mab-31 (Male abnormal protein mab-31), Caenorhabditis elegans

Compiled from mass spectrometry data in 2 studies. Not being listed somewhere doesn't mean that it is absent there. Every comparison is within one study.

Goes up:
- ufd-3 mutant vs wild type, in whole Caenorhabditis elegans worms: 2.3-fold (n=3)

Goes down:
- UV-B (60 mJ/cm2, 6 h) vs mock treatment, in whole L1 larvae of Caenorhabditis elegans (wild type N2): 1.8-fold (n=5)
- UV-B (60 mJ/cm2, 6 h) vs mock treatment, in whole L1 larvae of Caenorhabditis elegans lin-52(n771) mutants: 1.6-fold (n=5)